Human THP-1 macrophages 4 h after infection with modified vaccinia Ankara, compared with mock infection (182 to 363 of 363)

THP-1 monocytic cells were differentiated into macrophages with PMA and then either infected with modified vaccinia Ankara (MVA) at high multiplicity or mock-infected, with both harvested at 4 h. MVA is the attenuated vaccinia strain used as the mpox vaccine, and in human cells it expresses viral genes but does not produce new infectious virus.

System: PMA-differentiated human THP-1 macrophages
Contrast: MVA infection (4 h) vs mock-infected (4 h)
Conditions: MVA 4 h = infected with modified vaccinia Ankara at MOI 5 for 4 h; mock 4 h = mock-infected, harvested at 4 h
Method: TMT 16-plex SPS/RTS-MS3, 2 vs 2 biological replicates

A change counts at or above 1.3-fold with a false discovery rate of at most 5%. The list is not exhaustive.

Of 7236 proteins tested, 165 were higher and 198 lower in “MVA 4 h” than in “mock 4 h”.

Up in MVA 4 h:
gene	accession	protein name	organism	factor	same direction in
MVA145	O57237	EEV glycoprotein	Vaccinia virus	24×	2/2
MVA162R	O57249	Protein A49	Vaccinia virus	24×	2/2
MVA114	O93121	Major core protein 4b	Vaccinia virus	23×	2/2
OPG115	O57210	Core protein OPG115	Vaccinia virus	22×	2/2
OPG075	Q76ZV3	Glutaredoxin-1	Vaccinia virus	22×	2/2
MVA064	O93118	30k DNA binding phosphoprotein	Vaccinia virus	20×	2/2
OPG137	Q76RB8	Protein OPG137	Vaccinia virus	19×	2/2
MVA117	O57219	Putative 43.1k protein	Vaccinia virus	19×	2/2
OPG094	O57199	Entry-fusion complex protein OPG094	Vaccinia virus	18×	2/2
MVA091	Q76RC6	Protein tyrosine/serin phosphatase	Vaccinia virus	16×	2/2
OPG045	O57173	Apoptosis regulator OPG045	Vaccinia virus	16×	2/2
NFKBIZ	Q9BYH8	NF-kappa-B inhibitor zeta	Homo sapiens	16×	2/2
OPG057	O57179	Envelope phospholipase OPG057	Vaccinia virus	16×	2/2
OPG093	O57198	Late transcription factor 1	Vaccinia virus	16×	2/2
NPH1	O57214	Nucleoside triphosphatase I	Vaccinia virus	16×	2/2
VLTF2	O57216	Viral late gene transcription factor 2	Vaccinia virus	15×	2/2
MVA099	Q76RC3	16.9k structural protein	Vaccinia virus	15×	2/2
MVA138	O57232	14k membrane protein	Vaccinia virus	15×	2/2
OPG125	Q76ZR4	Scaffold protein OPG125	Vaccinia virus	14×	2/2
OPG138	O57224	25 kDa core protein OPG138	Vaccinia virus	14×	2/2
MVA107	O57213	mRNA-decapping protein D10	Vaccinia virus	11×	2/2
MVA025	O57172	DNA nicking-joining enzyme	Vaccinia virus	10×	2/2
CSRP2	Q16527	Cysteine and glycine-rich protein 2	Homo sapiens	8.1×	2/2
MVA133R	O57229	Holliday junction resolvase	Vaccinia virus	7.8×	2/2
OPG040	Q85339	Superinfection exclusion protein	Vaccinia virus	6.6×	2/2
EPHA2	P29317	Ephrin type-A receptor 2	Homo sapiens	6.1×	2/2
PFN2	P35080	Profilin-2	Homo sapiens	6.1×	2/2
OPG063	O57184	Poly(A) polymerase catalytic subunit	Vaccinia virus	5.5×	2/2
DNAH9	Q9NYC9	Dynein axonemal heavy chain 9	Homo sapiens	5.2×	2/2
F10	P00742	Coagulation factor X	Homo sapiens	4.1×	2/2
RRM2	P31350	Ribonucleoside-diphosphate reductase subunit M2	Homo sapiens	3.4×	2/2
GFOD1	Q9NXC2	Glucose-fructose oxidoreductase domain-containing protein 1	Homo sapiens	2.8×	2/2
OPG134	P68719	Intermediate transcription factor 3 small subunit	Vaccinia virus	2.7×	2/2
IFIT2	P09913	Interferon-induced protein with tetratricopeptide repeats 2	Homo sapiens	2.6×	2/2
TOP1	Q76ZS7	DNA topoisomerase 1B	Vaccinia virus	2.6×	2/2
MMP2	P08253	72 kDa type IV collagenase	Homo sapiens	2.5×	2/2
LMBRD2	Q68DH5	G-protein coupled receptor-associated protein LMBRD2	Homo sapiens	2.5×	2/2
FBLN1	P23142	Fibulin-1	Homo sapiens	2.4×	2/2
DNAJB4	Q9UDY4	DnaJ homolog subfamily B member 4	Homo sapiens	2.3×	2/2
C4A	P0C0L4	Complement C4-A	Homo sapiens	2.2×	2/2
TIMP2	P16035	Metalloproteinase inhibitor 2	Homo sapiens	2.1×	2/2
CLK1	P49759	Dual specificity protein kinase CLK1	Homo sapiens	2×	2/2
HABP2	Q14520	Factor VII-activating protease	Homo sapiens	2×	2/2
RNPC3	Q96LT9	RNA-binding region-containing protein 3	Homo sapiens	1.9×	2/2
MVA175	O57255	21kDa protein	Vaccinia virus	1.9×	2/2
CCN2	P29279	CCN family member 2	Homo sapiens	1.9×	2/2
IGF2	P01344	Insulin-like growth factor 2	Homo sapiens	1.9×	2/2
SLPI	P03973	Antileukoproteinase	Homo sapiens	1.8×	2/2
GDPGP1	Q6ZNW5	GDP-D-glucose phosphorylase 1	Homo sapiens	1.7×	2/2
HGFAC	Q04756	Hepatocyte growth factor activator serine protease	Homo sapiens	1.7×	2/2
PRG4	Q92954	Proteoglycan 4	Homo sapiens	1.7×	2/2
TRIO	O75962	Triple functional domain protein	Homo sapiens	1.6×	2/2
PSMB9	P28065	Proteasome subunit beta type-9	Homo sapiens	1.6×	2/2
TNC	P24821	Tenascin	Homo sapiens	1.6×	2/2
DAD1	P61803	Dolichyl-diphosphooligosaccharide--protein glycosyltransferase subunit DAD1	Homo sapiens	1.6×	2/2
HERC6	Q8IVU3	Probable E3 ubiquitin-protein ligase HERC6	Homo sapiens	1.6×	2/2
TGFBI	Q15582	Transforming growth factor-beta-induced protein ig-h3	Homo sapiens	1.6×	2/2
PROS1	P07225	Vitamin K-dependent protein S	Homo sapiens	1.6×	2/2
UFSP2	Q9NUQ7	Ufm1-specific protease 2	Homo sapiens	1.5×	2/2
VPS45	Q9NRW7	Vacuolar protein sorting-associated protein 45	Homo sapiens	1.5×	2/2
ACOT8	O14734	Acyl-coenzyme A thioesterase 8	Homo sapiens	1.4×	2/2
EOGT	Q5NDL2	EGF domain-specific O-linked N-acetylglucosamine transferase	Homo sapiens	1.4×	2/2
MYH10	P35580	Myosin-10	Homo sapiens	1.4×	2/2
GNB4	Q9HAV0	Guanine nucleotide-binding protein subunit beta-4	Homo sapiens	1.4×	2/2
ADAMTS1	Q9UHI8	A disintegrin and metalloproteinase with thrombospondin motifs 1	Homo sapiens	1.4×	2/2
SPRYD4	Q8WW59	SPRY domain-containing protein 4	Homo sapiens	1.4×	2/2
H1-4	P10412	Histone H1.4	Homo sapiens	1.4×	2/2
NADK2	Q4G0N4	NAD kinase 2, mitochondrial	Homo sapiens	1.3×	2/2
SNRPE	P62304	Small nuclear ribonucleoprotein E	Homo sapiens	1.3×	2/2
EEF1E1	O43324	Eukaryotic translation elongation factor 1 epsilon-1	Homo sapiens	1.3×	2/2
TSPO	P30536	Translocator protein	Homo sapiens	1.3×	2/2
GNB1	P62873	Guanine nucleotide-binding protein G(I)/G(S)/G(T) subunit beta-1	Homo sapiens	1.3×	2/2
SLC25A13	Q9UJS0	Electrogenic aspartate/glutamate antiporter SLC25A13, mitochondrial	Homo sapiens	1.3×	2/2
PCYOX1L	Q8NBM8	Prenylcysteine oxidase 1-like	Homo sapiens	1.3×	2/2

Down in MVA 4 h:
symbol	accession	factor	same direction in
RBM23	Q86U06	1.8×	2/2
STING1	Q86WV6	1.8×	2/2
GRN	P28799	1.8×	2/2
TMEM59	Q9BXS4	1.8×	2/2
HSPB7	Q9UBY9	1.8×	2/2
NFIL3	Q16649	1.8×	2/2
MORF4L1	Q9UBU8	1.8×	2/2
RNF146	Q9NTX7	1.8×	2/2
FAM204A	Q9H8W3	1.8×	2/2
RNF111	Q6ZNA4	1.8×	2/2
PAIP2	Q9BPZ3	1.8×	2/2
CD93	Q9NPY3	1.8×	2/2
FNIP1	Q8TF40	1.8×	2/2
SPI1	P17947	1.8×	2/2
JUNB	P17275	1.8×	2/2
EMILIN2	Q9BXX0	1.8×	2/2
RBIS	Q8N0T1	1.8×	2/2
MKRN1	Q9UHC7	1.8×	2/2
PRR14L	Q5THK1	1.8×	2/2
ZNF385A	Q96PM9	1.7×	2/2
CUEDC2	Q9H467	1.7×	2/2
CGAS	Q8N884	1.7×	2/2
MRTFA	Q969V6	1.7×	2/2
FYTTD1	Q96QD9	1.7×	2/2
SPATA2L	Q8IUW3	1.7×	2/2
MAP1LC3B	Q9GZQ8	1.7×	2/2
PANK3	Q9H999	1.7×	2/2
LIN54	Q6MZP7	1.7×	2/2
LILRB4	Q8NHJ6	1.7×	2/2
AMD1	P17707	1.7×	2/2
SLX9	Q9NSI2	1.7×	2/2
MTCL2	O94964	1.7×	2/2
STK17A	Q9UEE5	1.7×	2/2
SDC2	P34741	1.7×	2/2
GABARAPL2	P60520	1.7×	2/2
TSPYL1	Q9H0U9	1.7×	2/2
CPD	O75976	1.7×	2/2
SMPD1	P17405	1.7×	2/2
APP	P05067	1.6×	2/2
CCDC32	Q9BV29	1.6×	2/2
POMP	Q9Y244	1.6×	2/2
ZNF217	O75362	1.6×	2/2
ZFAND6	Q6FIF0	1.6×	2/2
TENT2	Q6PIY7	1.6×	2/2
NFYC	Q13952	1.6×	2/2
PINLYP	A6NC86	1.6×	2/2
MMP19	Q99542	1.6×	2/2
ASXL2	Q76L83	1.6×	2/2
TAX1BP1	Q86VP1	1.6×	2/2
SPOP	O43791	1.6×	2/2
MORF4L2	Q15014	1.6×	2/2
RESF1	Q9HCM1	1.6×	2/2
GPBP1	Q86WP2	1.6×	2/2
LMO4	P61968	1.6×	2/2
ETV3	P41162	1.6×	2/2
CCDC59	Q9P031	1.6×	2/2
AGRN	O00468	1.6×	2/2
MED8	Q96G25	1.6×	2/2
SIL1	Q9H173	1.6×	2/2
LRP12	Q9Y561	1.5×	2/2
RTF2	Q9BY42	1.5×	2/2
DCSTAMP	Q9H295	1.5×	2/2
RUNDC1	Q96C34	1.5×	2/2
RFWD3	Q6PCD5	1.5×	2/2
DDX56	Q9NY93	1.5×	2/2
IFI30	P13284	1.5×	2/2
KIFC3	Q9BVG8	1.5×	2/2
RNF8	O76064	1.5×	2/2
CTSB	P07858	1.5×	2/2
NCOA4	Q13772	1.5×	2/2
GOLM1	Q8NBJ4	1.5×	2/2
TBKBP1	A7MCY6	1.5×	2/2
B4GALT1	P15291	1.5×	2/2
TPBG	Q13641	1.5×	2/2
CYBA	P13498	1.5×	2/2
CLN5	O75503	1.5×	2/2
GGA2	Q9UJY4	1.5×	2/2
ZCCHC9	Q8N567	1.5×	2/2
RPS6KC1	Q96S38	1.5×	2/2
RNF34	Q969K3	1.4×	2/2
ATP6AP2	O75787	1.4×	2/2
EIF1B	O60739	1.4×	2/2
LIMD2	Q9BT23	1.4×	2/2
PAPOLG	Q9BWT3	1.4×	2/2
LIPA	P38571	1.4×	2/2
UTP11	Q9Y3A2	1.4×	2/2
CTSL	P07711	1.4×	2/2
UTP25	Q68CQ4	1.4×	2/2
ATF7	P17544	1.4×	2/2
KHNYN	O15037	1.4×	2/2
MARCHF6	O60337	1.4×	2/2
MIER2	Q8N344	1.4×	2/2
ERCC1	P07992	1.4×	2/2
ADAM9	Q13443	1.4×	2/2
MAD2L1BP	Q15013	1.4×	2/2
NSA2	O95478	1.4×	2/2
LAMC1	P11047	1.4×	2/2
ZC3HAV1	Q7Z2W4	1.4×	2/2
HDAC5	Q9UQL6	1.3×	2/2
CEP350	Q5VT06	1.3×	2/2
ZNF646	O15015	1.3×	2/2
DDX49	Q9Y6V7	1.3×	2/2
MAST3	O60307	1.3×	2/2
MAN1A1	P33908	1.3×	2/2
PHLDB1	Q86UU1	1.3×	2/2
PPP1R8	Q12972	1.3×	2/2
NOP53	Q9NZM5	1.3×	2/2
BAG6	P46379	1.3×	2/2